# Caspase 7, apoptosis-related cysteine peptidase (casp7) in Danio rerio

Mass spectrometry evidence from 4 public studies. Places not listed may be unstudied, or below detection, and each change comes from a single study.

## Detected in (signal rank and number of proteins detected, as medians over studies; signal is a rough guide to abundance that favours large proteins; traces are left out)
PAC2 cells: no. 1300 of 6400 (1 study)
sperm: no. 2400 of 4700 (1 study)
liver: no. 3300 of 5200 (1 study)

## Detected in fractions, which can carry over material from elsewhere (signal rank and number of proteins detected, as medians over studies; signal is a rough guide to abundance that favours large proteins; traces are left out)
lens, nucleus: no. 260 of 1500 (1 study)

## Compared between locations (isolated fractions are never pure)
lens nucleus vs lens cortex, in lens of adult wild-type AB zebrafish: 2.3-fold higher (n=3)